== hflC, Protein HflC in Pseudomonas aeruginosa ==

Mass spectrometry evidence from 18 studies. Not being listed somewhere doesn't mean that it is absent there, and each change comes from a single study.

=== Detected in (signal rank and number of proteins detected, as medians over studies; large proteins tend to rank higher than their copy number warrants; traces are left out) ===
cultured cells (Pseudomonas aeruginosa with Pseudomonas phage WCHPA-P1)  rank 140 of 3400 (1 study)
cultured cells  rank 260 of 2800 (14 studies, middle half 170 to 310)
intracellular in epithelial cells (Pseudomonas aeruginosa with Homo sapiens)  rank 380 of 4200 (1 study)
cultured cells (Pseudomonas aeruginosa with Pseudomonas phage phiKZ)  rank 350 of 3000 (2 studies, 260 to 440)
pellicle biofilm  rank 320 of 1800 (1 study)

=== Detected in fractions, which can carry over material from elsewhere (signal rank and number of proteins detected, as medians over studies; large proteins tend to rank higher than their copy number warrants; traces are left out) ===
cultured cells, extracellular vesicles  rank 270 of 1500 (2 studies, 170 to 370)

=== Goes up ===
hydrogen peroxide (2 h) vs untreated 2 h control — Pseudomonas aeruginosa clinical isolate LESB58 grown in cation-adjusted Mueller-Hinton broth — 1.7-fold (n=4)
carbenicillin (4 h) vs untreated 4 h control — Pseudomonas aeruginosa clinical isolate LESB58 grown in cation-adjusted Mueller-Hinton broth — 2.6-fold (n=4)
10 µM D3 vs DMSO — Pseudomonas aeruginosa PAO1 cells — 1.7-fold (n=4)

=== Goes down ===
nutrient-replete growth vs 48 h nitrogen starvation — Pseudomonas aeruginosa UCBPP-PA14 cells in MOPS minimal medium — 2.1-fold (n=4)